**astE Succinylglutamate desuccinylase, Pseudomonas aeruginosa**

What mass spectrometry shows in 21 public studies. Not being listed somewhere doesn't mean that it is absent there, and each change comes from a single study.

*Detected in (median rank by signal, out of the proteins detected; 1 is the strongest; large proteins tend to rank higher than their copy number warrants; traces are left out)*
cultured cells (Pseudomonas aeruginosa with Pseudomonas phage WCHPA-P1); no. 860 of 3400 (1 study)
cultured cells; no. 780 of 2700 (18 studies, middle half 650 to 1100)
cultured cells (Pseudomonas aeruginosa with Pseudomonas phage phiKZ); no. 1100 of 3000 (2 studies, 870 to 1300)
pellicle biofilm; no. 1100 of 1800 (1 study)
intracellular in epithelial cells (Pseudomonas aeruginosa with Homo sapiens); no. 2900 of 4200 (1 study)

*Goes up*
Pseudomonas aeruginosa clinical isolate LESB58 grown in cation-adjusted Mueller-Hinton broth | hydrogen peroxide (2 h) vs untreated 2 h control | 2.4× (n=4)
Pseudomonas aeruginosa PA14 liquid cultures | 6 h vs 1 h of growth | 1.7× (n=4)
Pseudomonas aeruginosa PA14 liquid cultures | 10 h vs 1 h of growth | 1.5× (n=4)

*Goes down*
Pseudomonas aeruginosa clinical isolate LESB58 grown in cation-adjusted Mueller-Hinton broth | carbenicillin (4 h) vs untreated 4 h control | 1.6× (n=4)
Pseudomonas aeruginosa UCBPP-PA14 cells in MOPS minimal medium | nutrient-replete growth vs 48 h nitrogen starvation | 2.1× (n=4)